Os01g0936800 protein (Os01g0936800), Oryza sativa [B9EW33]

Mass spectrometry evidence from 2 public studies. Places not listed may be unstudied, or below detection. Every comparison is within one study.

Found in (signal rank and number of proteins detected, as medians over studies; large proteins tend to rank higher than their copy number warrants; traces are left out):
• seed | no. 3500 of 6000 (1 study)
• leaf | no. 4900 of 7800 (1 study)

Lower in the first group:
• leaves of two-week-old hydroponically grown rice plants | 150 mM NaCl (12 h) vs untreated | 3.2-fold (n=3)